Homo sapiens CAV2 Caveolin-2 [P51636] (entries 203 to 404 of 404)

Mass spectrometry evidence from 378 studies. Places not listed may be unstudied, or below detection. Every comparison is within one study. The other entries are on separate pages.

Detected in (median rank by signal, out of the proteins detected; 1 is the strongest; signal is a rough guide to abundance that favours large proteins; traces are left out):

- DKFZ-BT66 cells | #3400 of 5700 (1 study)
- synovial membrane | #3800 of 7000 (1 study)
- JHOC-5 cells | #3800 of 6900 (2 studies, 2800 to 4700)
- T24 cells | #4000 of 7700 (2 studies, 2700 to 5300)
- proximal tubular epithelial cells | #3700 of 6400 (1 study)
- liver spheroids | #3600 of 5900 (1 study)
- breast | #3800 of 6600 (2 studies, 3600 to 4100)
- PC-3 cells | #4100 of 7500 (1 study)
- Calu-3 cells | #4100 of 7400 (1 study)
- A375 cells | #4000 of 7100 (2 studies, 3600 to 4400)
- Panc 10.05 cells | #3500 of 5500 (1 study)
- hTERT RPE-1 cells | #3500 of 5500 (2 studies, 2600 to 4500)
- Huh7 cells | #4500 of 8500 (2 studies, 2700 to 6200)
- NCI-H1975 cells | #4400 of 7900 (1 study)
- HFFF-TERT fibroblasts (Homo sapiens with Vaccinia virus) | #4100 of 6900 (2 studies, 3600 to 4700)
- iPSC-derived astrocytes (Homo sapiens with JC polyomavirus) | #4300 of 7600 (1 study)
- BJ-5ta cells | #4000 of 6400 (1 study)
- SNU-C5 cells (Homo sapiens with Escherichia coli) | #4800 of 9100 (1 study)
- liver | #3700 of 5500 (4 studies, 2500 to 4400)
- cancer cell lines | #4100 of 6600 (1 study)
- jejunal mucosa | #4100 of 6400 (1 study)
- valve interstitial cells | #4500 of 7600 (1 study)
- SNU-C5 cells | #4600 of 8000 (1 study)
- ARPE-19 cells | #4200 of 6600 (2 studies, 3000 to 5400)
- pancreatic tumor | #4700 of 8200 (2 studies, 3800 to 5600)
- HFFF2 cells (Homo sapiens with Human betaherpesvirus 5) | #4400 of 6800 (1 study)
- HFFF-TERT fibroblasts (Homo sapiens with Human betaherpesvirus 5) | #4200 of 6200 (1 study)
- jejunal enteroids | #4400 of 6700 (1 study)
- A549-hACE2 cells (Homo sapiens with Severe acute respiratory syndrome coronavirus 2) | #4400 of 6700 (1 study)
- A549-hACE2 cells | #4400 of 6700 (1 study)
- HEK293 cells | #4900 of 8100 (3 studies, 3700 to 6600)
- A-498 cells | #4600 of 7400 (1 study)
- colorectal tumor | #5400 of 10000 (1 study)
- EA.hy926 cells | #4800 of 7900 (2 studies, 4400 to 5200)
- U-87 MG cells | #4700 of 7400 (1 study)
- enteroids | #4400 of 6300 (1 study)
- T-REx-293 cells | #5400 of 8900 (1 study)
- kidney tubulointerstitium | #4700 of 6800 (1 study)
- LM2 cells | #5000 of 7400 (1 study)
- metastatic pancreatic ductal adenocarcinoma tumor | #4900 of 7000 (1 study)
- Calu-3 cells (Homo sapiens with Severe acute respiratory syndrome coronavirus 2) | #5000 of 7400 (2 studies, 5000 to 5100)
- Caco-2 cells (Homo sapiens with Severe acute respiratory syndrome coronavirus 2) | #5100 of 7400 (1 study)
- DLD-1 cells | #5800 of 9300 (2 studies)
- MDA-MB-468 cells | #6500 of 11000 (1 study)
- lentoid bodies | #6000 of 8700 (1 study)

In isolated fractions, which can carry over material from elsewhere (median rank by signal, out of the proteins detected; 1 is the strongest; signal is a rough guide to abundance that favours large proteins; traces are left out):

- RPE1 cells, DNA-protein cross-links | #48 of 2200 (1 study)
- adipocytes, extracellular vesicles | #58 of 920 (1 study)
- lung, extracellular vesicles | #110 of 1800 (1 study)
- dermal fibroblasts, extracellular matrix | #130 of 1400 (1 study)
- stromal vascular fraction, extracellular vesicles | #83 of 390 (1 study)
- breast adipose tissue, extracellular vesicles | #250 of 2300 (1 study)
- cerebral cortex, microvessels | #440 of 6100 (1 study)
- ascites, extracellular vesicles | #450 of 2900 (1 study)
- MHCC97L cells, extracellular vesicles | #320 of 1500 (1 study)
- foreskin fibroblasts, nucleus | #670 of 4500 (1 study)
- HCT116 cells, membranes | #620 of 3800 (1 study)
- iPSC-derived cardiac fibroblast matrix, decellularized extracellular matrix | #790 of 5700 (1 study)
- ARPE-19 cells, early endosomes | #540 of 2600 (1 study)
- HT-1197 cells, amyloid fraction | #420 of 1500 (1 study)
- MCF-12F cells, mitochondria | #510 of 2100 (1 study)
- ARPE-19 cells, late endosomes | #560 of 2400 (1 study)
- MHCCLM3 cells, extracellular vesicles | #440 of 1500 (1 study)
- DOK cells, migrasomes | #640 of 2300 (1 study)
- HCT116 cells, nucleus | #950 of 4700 (1 study)
- MRC-5 cells, membranes | #740 of 2800 (1 study)
- A549 cells, early endosomes (Homo sapiens with Influenza A virus) | #1300 of 7400 (1 study)
- H1299 cells, nuclear inclusions | #880 of 3300 (1 study)
- IMR-90 cells, insoluble fraction | #1400 of 7300 (1 study)
- vascular smooth muscle cells, extracellular vesicles | #1100 of 3900 (1 study)
- A549 cells, late endosomes (Homo sapiens with Influenza A virus) | #1600 of 7200 (1 study)

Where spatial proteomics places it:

- plasma membrane | MRC-5 cells, HFFF2 cells, fibroblasts
- endoplasmic reticulum (UniProt gives nucleus and cytoplasm) | MRC-5 cells, fibroblasts

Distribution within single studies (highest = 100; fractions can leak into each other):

- kidney cancer cell lines 100, upper aerodigestive tract cancer cell lines 97, thyroid cancer cells 72, pancreas cancer cell lines 63, down to prostate cancer cell lines 3
- BT-549 cells 100, HCC1937 cells 55, HCC1954 cells 50, HCC70 cells 38, down to SK-BR-3 cells 11
- HCC1143 cells 100, HCC38 cells 71, BT-20 cells 69, MDA-MB-157 cells 66, down to HCC1419 cells 19
- MDA-MB-231 cells 100, HCC1937 cells 95, BT-549 cells 87, MDA-MB-468 cells 72, down to HCC1599 cells 36
- SU.86.86 cells 100, KYSE-270 cells 27
- foreskin fibroblasts 100, 2102Ep cells 7
- HUVEC 100, iPSC-derived endothelial cells 53
- CAL-33 cells 100, HEK293T cells 21, SK-N-AS cells 20, Jurkat cells 19
- adipocytes 100, white adipose tissue 31, stromal vascular fraction 15
- HCT116 cells 100, RPE1 cells 52, U2OS cells 21, HEK293T cells 5
- SNU-387 cells 100, HLE cells 78, HLF cells 45, SNU-182 cells 36, down to PLC/PRF/5 cells 1
- AsPC-1 cells 100, SW1990 cells 83, HPAC cells 65, Panc 10.05 cells 34, down to PANC-1 cells 31
- SNU-387 cells 100, HLE cells 78, HLF cells 45, SNU-182 cells 35, down to PLC/PRF/5 cells 1
- GIN31 cells 100, astrocytes 72, GIN8 cells 28
- GIN31 cells membranes 100, astrocytes membranes 81, GIN8 cells membranes 54
- fractions of MDA-MB-231 cells: motile vesicles 100, large extracellular vesicles 82, blebbisomes 63, small extracellular vesicles 43

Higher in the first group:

- human A375 melanoma cells; riboflavin-deficient vs 1 µM riboflavin medium, 96 h: 1.6-fold (n=5)
- human A375 melanoma cells; riboflavin-deficient vs 1 µM riboflavin medium, 144 h: 1.7-fold (n=5)
- human A431 epidermoid carcinoma cells; gefitinib (48 h) vs untreated, both with control siRNA: 1.4-fold (n=3)
- human A549 cells; PR8 virus with NS1 F103/M106 infection vs mock: 1.5-fold (n=6)
- human A549 lung adenocarcinoma cells pre-treated with interferon alpha; RTCB knockout vs non-targeting control, both pre-treated with interferon alpha: 1.7-fold (n=4)
- human A549 lung adenocarcinoma cells; bleomycin (60 ug/mL, 72 h) vs DMSO control: 1.8-fold (n=5)
- human A549 lung adenocarcinoma cells; dexamethasone (1 µM, 48 h) vs untreated: 1.6-fold (n=4)
- human A549 lung carcinoma cells; cisplatin vs dimethylformamide vehicle: 2.1-fold (n=5)
- human A673 Ewing sarcoma cells; 3D culture vs 2D adherent culture, control shGFP cells: 1.5-fold (n=3)
- human ASC/TERT1 adipose-derived mesenchymal stem cells carrying an empty vector; osteogenic induction for 14 days vs growth medium (day 0), mock control cells: 3.2-fold (n=3)
- human bone marrow-derived mesenchymal stromal cells expanded in culture; adipogenic differentiation (14 days) vs undifferentiated: 2.1-fold (n=5)
- adipocytes differentiated in culture from stromal vascular fraction cells of human subcutaneous adipose tissue; rosiglitazone vs solvent control: 3.8-fold (n=7)
- human gingival fibroblasts cultured in vitro; HSV-1 infection 36 h vs 0 h: 1.6-fold (n=3)
- human gingival fibroblasts cultured in vitro; HSV-1 infection 48 h vs 0 h: 2.2-fold (n=3)
- human gingival fibroblasts cultured in vitro; HSV-1 infection 72 h vs 0 h: 1.9-fold (n=3)
- human HCC827 lung adenocarcinoma cells; gefitinib-resistant HCC827/GR vs parental HCC827: 4.6-fold (n=3)
- human HCT116 colorectal cancer cells; BRG1 knockout after 8 months vs early time point: 8.3-fold (n=2)
- human HMC3 microglial cells; Torin2 (24 h) vs DMSO: 1.8-fold (n=3)
- human hTERT RPE-1 retinal pigment epithelial cells; ionizing radiation-induced senescence vs proliferating cells: 2.2-fold (n=4)
- NP-40-insoluble fraction of human IMR90 lung fibroblasts; replicative senescent vs proliferative: 1.7-fold (n=4)
- NP-40-insoluble fraction of human IMR90 lung fibroblasts; replicative senescent vs proliferative, both ATP-supplemented: 1.6-fold (n=4)
- proliferative early-passage human IMR90 lung fibroblasts; Inflachromene (5 days) vs untreated: 1.8-fold (n=3)
- human iPSC-derived cardiomyocytes; day 60 vs day 5 of maturation, wild type: quantified only in WT day 60 flat (n=3)
- human iPSC-derived endothelial cells vs human induced pluripotent stem cells; iPSC-derived endothelial cells (day 21) vs undifferentiated iPSCs: quantified only in iEC (n=3)
- human induced pluripotent stem cells differentiated into keratinocytes in culture; day 17 of differentiation vs day 0: quantified only in Day 17 (n=5)
- human induced pluripotent stem cells differentiated into keratinocytes in culture; passage 0 vs day 17 of differentiation: 2.1-fold (n=5)
- human JMSU1 bladder cancer cells; erdafitinib-resistant vs parental: 2.1-fold (n=3)
- human K029A melanoma cells; chronic BRAF-inhibitor resistant vs parental, both DMSO-treated: 4.2-fold (n=3)
- human K562 chronic myeloid leukemia cells and their imatinib-resistant derivative ImR; imatinib-resistant ImR vs parental K562, both drug-free: 4.6-fold (n=4)
- human KGN granulosa tumor cells; PUM2 siRNA vs non-targeting siRNA: 1.5-fold (n=3)
- immortalized human KM155C25 skeletal muscle satellite cells; differentiation day 3 (72 h) vs proliferating myoblasts (day -1): 1.5-fold (n=3)
- immortalized human KM155C25 skeletal muscle satellite cells; differentiation day 4 (96 h) vs proliferating myoblasts (day -1): 1.5-fold (n=3)
- human MDA-MB-231 breast cancer cells; palbociclib (7 days) vs DMSO, in serum-containing medium: 1.6-fold (n=2)
- human MDA-MB-231 breast cancer cells; palbociclib (7 days) vs DMSO, serum-free medium for the last 24 h: 1.6-fold (n=3)
- human MDA-MB-231 triple-negative breast cancer cells; radioresistant vs parental (radiosensitive): 2.9-fold (n=3)
- human OVCAR3 ovarian cancer cells; wheldone (1 µM, 24 h) vs DMSO: 1.5-fold (n=3)
- human PANC-1 pancreatic cancer cells; RMC-7977 (168 h) vs DMSO: 1.6-fold (n=3)
- formalin-fixed paraffin-embedded pancreas tissue from people; pancreatic ductal adenocarcinoma vs normal: 1.9-fold (n=9)
- human RC-K8 lymphoma cell clones; ZNF217 knockout vs wild type: 2.9-fold (n=4)
- human RD-ES Ewing sarcoma cells with doxycycline-inducible EWSR1-FLI1 shRNA; doxycycline-induced EWSR1-FLI1 knockdown vs untreated: 2.3-fold (n=3)
- human ReNcell neural stem cells differentiated into neurons; day 18 vs day 0 of neuronal induction, 2D culture: 2-fold (n=2)
- human ReNcell neural stem cells differentiated into neurons; day 3 vs day 0 of neuronal induction, 3D culture: 1.5-fold (n=2)
- human ReNcell neural stem cells differentiated into neurons; day 8 vs day 0 of neuronal induction, 3D culture: 1.7-fold (n=2)
- human ReNcell neural stem cells differentiated into neurons; day 18 vs day 0 of neuronal induction, 3D culture: 1.8-fold (n=2)
- human SH-SY5Y neuroblastoma cells; differentiation for 10 days vs undifferentiated, wild type: 2.7-fold (n=3)
- full-thickness skin biopsies from leg wounds of healthy older adults; 2 days after wounding vs 1 day after wounding: 2.3-fold (n=14)
- human SW620 colorectal adenocarcinoma cells expressing HLA-A*03:01; chemotherapy vs DMSO: 1.6-fold (n=3)
- human WI-38 fibroblast cells; aging vs control: 2.6-fold

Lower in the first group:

- human 22Rv1 prostate cancer cells vs human RWPE-1 benign prostate epithelial cells; 22Rv1 prostate cancer cells vs benign RWPE-1 cells, both in MEM: quantified only in RWPE-1 MEM (n=3)
- primary normal human bronchial epithelial cells (NHBE) grown in culture; SARS-CoV-2 infection vs mock, both vehicle-treated: 1.8-fold (n=6)
- human Calu-3 cells; SARS-CoV-2 infection (24 h) vs mock: 1.8-fold (n=3)
- human CHLA-10 Ewing sarcoma cells with doxycycline-inducible EWSR1-FLI1 shRNA; doxycycline-induced EWSR1-FLI1 knockdown vs untreated: 1.7-fold (n=3)
- human HCT116 colorectal cancer cells; CSC-enriched spheroids in serum-free 3D culture vs adherent parental cells in serum-containing medium: 3-fold (n=3)
- human induced pluripotent stem cells 201B7 vs human dermal fibroblasts HDF1388 in culture; iPSC 201B7 vs parental dermal fibroblasts: quantified only in Fibroblasts (n=3)
- human jejunal enteroids derived from adult stem cells; apical-out suspension culture vs Matrigel culture, both in differentiation medium for 6 days: 3.8-fold (n=4)
- human LNCaP prostate cancer cells vs human RWPE-1 benign prostate epithelial cells; LNCaP prostate cancer cells vs benign RWPE-1 cells, both in MEM: quantified only in RWPE-1 MEM (n=3)
- lung tissue of non-small cell lung cancer patients; lung tumor vs normal tumor-adjacent tissue: 8.1-fold (n=25)
- primary human myotubes differentiated in culture from skeletal muscle myoblasts in serum-free medium; IGF1 supplementation vs none, day 3 of differentiation: 1.9-fold (n=4)
- primary human myotubes differentiated in culture from skeletal muscle myoblasts in serum-free medium; IGF1 supplementation vs none, day 7 of differentiation: 1.6-fold (n=4)
- primary human myotubes differentiated in culture from skeletal muscle myoblasts in serum-free medium; IGF1 supplementation vs none, day 8 of differentiation: 1.6-fold (n=4)
- primary human myotubes differentiated in culture from skeletal muscle myoblasts in serum-free medium; IGF1 supplementation vs none, day 9 of differentiation: 1.7-fold (n=4); this study has 2 more such comparisons
- human OE33 oesophageal adenocarcinoma cells; radioresistant OE33R vs parental radiosensitive OE33P: 3.4-fold (n=4)
- human PC3 prostate cancer cells vs human RWPE-1 benign prostate epithelial cells; PC3 prostate cancer cells vs benign RWPE-1 cells, both in MEM: quantified only in RWPE-1 MEM (n=3)
- human POE Ewing sarcoma cells with doxycycline-inducible EWSR1-FLI1 shRNA; doxycycline-induced EWSR1-FLI1 knockdown vs untreated: 1.6-fold (n=3)
- human RPE1 cells arrested in G1 with palbociclib; palbociclib alone (enlarged) vs palbociclib plus Torin1 for 6 days: 1.4-fold (n=3)
- human RPE1 cells arrested in G1 with palbociclib; enlarged cells vs contact-inhibited cells, both in palbociclib for 6 days: 1.6-fold (n=3)
- in vitro differentiated human SGBS adipocytes; 10 µM TBBPS vs DMSO (8 days): 1.6-fold (n=4)
- in vitro differentiated human SGBS adipocytes; 10 µM TCBPS vs DMSO (8 days): 1.6-fold (n=4)
- human SKOV3-IP1 ovarian cancer cells; 500 nM decitabine vs untreated: 3-fold (n=3)
- human umbilical vein endothelial cells (HUVEC) cultured under flow or static conditions; laminar shear stress vs static: 1.6-fold (n=4)
- human umbilical vein endothelial cells (HUVEC) cultured under flow or static conditions; oscillatory shear stress vs static: 1.6-fold (n=4)

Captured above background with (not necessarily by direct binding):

- anti-HA pull-downs from human A549 cells expressing HA-tagged viral proteins; HA-SARS-CoV-2 ORF3 pull-down vs control pull-down: 5.5-fold (n=4)
- anti-HA pull-downs from human A549 cells expressing HA-tagged viral proteins; HA-SARS-CoV NSP6 pull-down vs control pull-down: 13-fold (n=4)
- anti-HA pull-downs from human A549 cells expressing HA-tagged viral proteins; HA-SARS-CoV-2 NSP6 pull-down vs control pull-down: 73-fold (n=4)
- streptavidin pull-downs of biotinylated proteins from CD9-knockout human A549 lung epithelial cells; CD9-TurboID vs cytosolic TurboID, 30 min biotin: quantified only in CD9 uninfected 30 min (n=3)
- streptavidin pull-downs of biotinylated proteins from CD9-knockout human A549 lung epithelial cells; CD9-TurboID vs cytosolic TurboID, 60 min biotin: 4.5-fold (n=3)
- streptavidin pull-downs of biotinylated proteins from CD9-knockout human A549 lung epithelial cells; CD9-TurboID vs cytosolic TurboID, 240 min biotin: quantified only in CD9 uninfected 240 min (n=3)
- anti-FLAG pull-downs from human AC16 cardiomyocytes; FLAG-PLIN5(Δ461-463) pull-down vs FLAG-β-Gal pull-down: 3-fold (n=3)
- pull-downs of SFB-tagged proteins from human HEK293T cells; SFB-FAM134B pull-down vs SFB-empty pull-down, both with non-targeting siRNA: quantified only in FAM134B NT (n=3)
- acyl-biotin exchange pull-downs from human HEK293T cells; with hydroxylamine vs without hydroxylamine: quantified only in with hydroxylamine (n=2)
- anti-HA pull-downs from human MCF-10A cells; HA-PEAK3 pull-down vs empty vector pull-down, both with EGF for 5 min: quantified only in PEAK3 EGF (n=3)
- streptavidin pull-downs of biotinylated proteins from human MRC-5/hTERT lung fibroblasts expressing TurboID fusions; TYK2-TurboID vs TurboID-GFP-NES, both with IFN-α2 for 20 min: 2.8-fold (n=3)
- probe-labelled, click-enriched proteins from human PANC-1 cells overexpressing ZDHHC20; ZDHHC20(Y181G) vs wild-type ZDHHC20, both labelled with 18-Bz probe: quantified only in Y181G mutant (n=4)
- anti-Cav-1 pull-downs from human XG-21 myeloma cells vs anti-IgG isotype control pull-downs from human XG-21 myeloma cells; Cav-1 pull-down vs IgG isotype control pull-down: quantified only in Cav-1 IP (n=5)

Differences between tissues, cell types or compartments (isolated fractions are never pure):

- Homo sapiens; embryonal carcinoma cells vs foreskin fibroblasts: 13-fold lower (n=3)
- Homo sapiens extracellular vesicles; adipocyte-fraction EVs vs stromal vascular fraction EVs: 2.3-fold higher (n=11)
- Homo sapiens; primary adipocytes vs stromal vascular fraction: 5.9-fold higher (n=7)
- Homo sapiens; blood outgrowth endothelial cells vs umbilical vein endothelial cells, both untreated: 2.1-fold higher (n=3)
- extracellular vesicles isolated by density gradient from postmortem brain tissue of individuals with Alzheimer's disease; density fraction 8 vs fraction 1: 5-fold lower (n=5)
- cortical brain tissue of healthy adult humans; isolated cerebral vessels vs bulk cortical tissue: quantified only in Isolated vessels (n=4)
- Homo sapiens; embryonic stem cells vs foreskin fibroblasts: quantified only in Fibroblasts (n=3)
- Homo sapiens foreskin fibroblasts; nuclear vs cytoplasmic fraction, mock-infected: 17-fold higher (n=3)
- Homo sapiens; immortalized HCMEC/D3 cells vs primary HBMVEC: 2.6-fold lower (n=3)
- Homo sapiens; HLE cells vs PH5CH hepatocytes: 2.7-fold higher (n=3)
- Homo sapiens; HUVECs vs iPSCs: quantified only in HUVEC (n=3)
- extracellular vesicles from human MDA-MB-231 breast cancer cells; MoVes vs small EVs: 2.4-fold higher (n=3)
- Homo sapiens; SCC-25 cells vs HSC-6 cells: 2-fold higher (n=3)
- Homo sapiens; type 2 vs type 1 fibres, before training: 2.1-fold lower (n=4)
- Homo sapiens; whole adipose tissue vs stromal vascular fraction: 2.1-fold higher (n=7)

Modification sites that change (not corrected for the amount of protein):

- S18 phosphorylation (P51636): human A549-ACE2 cells; SARS-CoV-2 infection (24 h) vs mock: 2.4-fold higher (n=3)
- S18 phosphorylation (P51636): differentiated human SGBS adipocytes at day 12; 2 µM rosiglitazone vs solvent control: 2.7-fold higher (n=4)
- S18 phosphorylation (P51636): differentiated human SGBS adipocytes at day 12 vs human SGBS preadipocytes; differentiated adipocytes (solvent) vs preadipocytes: 13-fold higher (n=4)
- S20 phosphorylation (P51636): human H1944 lung adenocarcinoma cells grown after hormone deprivation; hydrocortisone (2.75 µM, 48 h) vs vehicle: 3-fold higher (n=3)
- S20 phosphorylation (P51636): differentiated human SGBS adipocytes at day 12; 2 µM rosiglitazone vs solvent control: 2.9-fold higher (n=4)
- S20 phosphorylation (P51636): differentiated human SGBS adipocytes at day 12 vs human SGBS preadipocytes; differentiated adipocytes (solvent) vs preadipocytes: 12-fold higher (n=4)
- S23 phosphorylation (P51636): human H1944 lung adenocarcinoma cells grown after hormone deprivation; hydrocortisone (2.75 µM, 48 h) vs vehicle: 2.9-fold higher (n=3)
- S23 phosphorylation (P51636): human HMEC-1 microvascular endothelial cells; cardiac progenitor cell EVs (30 min) vs PBS: 1.6-fold higher (n=3)
- S23 phosphorylation (P51636): differentiated human SGBS adipocytes at day 12; 2 µM rosiglitazone vs solvent control: 4.1-fold higher (n=4)
- S23 phosphorylation (P51636): differentiated human SGBS adipocytes at day 12 vs human SGBS preadipocytes; differentiated adipocytes (solvent) vs preadipocytes: 7.6-fold higher (n=4)
- S36 phosphorylation (P51636): human RPE1 epithelial cells; DYRK1B-SFB overexpression (doxycycline, 36 h) vs DYRK1B control line: 1.4-fold higher (n=2)
- S36 phosphorylation (P51636): differentiated human SGBS adipocytes at day 12; 2 µM rosiglitazone vs solvent control: 6.4-fold higher (n=4)
- S36 phosphorylation (P51636): differentiated human SGBS adipocytes at day 12 vs human SGBS preadipocytes; differentiated adipocytes (solvent) vs preadipocytes: 4.1-fold higher (n=4)
- Y19 phosphorylation (P51636): human A549-ACE2 cells; SARS-CoV-2 infection (24 h) vs mock: 2.1-fold higher (n=3)
- Y27 phosphorylation (P51636): human PANC-1 pancreatic carcinoma cells; vvDD-IL2 vaccinia virus infection vs mock: 1.3-fold lower (n=4)